## Sus scrofa NENF Neudesin neurotrophic factor [A0A287B654]

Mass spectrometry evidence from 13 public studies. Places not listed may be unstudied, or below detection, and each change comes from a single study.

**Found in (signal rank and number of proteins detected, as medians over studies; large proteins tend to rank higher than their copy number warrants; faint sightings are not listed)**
  fermented sausage (Sus scrofa with Lactococcus lactis)  rank 500 of 1900 (1 study)
  skeletal muscle  rank 370 of 780 (1 study)
  granulosa cells  rank 1300 of 3100 (1 study)
  pancreatic ductal organoids  rank 2100 of 8300 (1 study)
  longissimus dorsi muscle  rank 1700 of 5100 (1 study)
  heart left ventricle  rank 1400 of 3500 (1 study)
  anterior pituitary cells  rank 2200 of 6400 (1 study)
  skeletal muscle  rank 1800 of 3000 (1 study)
  lung  rank 2200 of 4600 (1 study)
  endometrium  rank 2500 of 5100 (1 study)
  liver  rank 2900 of 5600 (1 study)
  pancreas  rank 3500 of 6500 (2 studies, 3500 to 3600)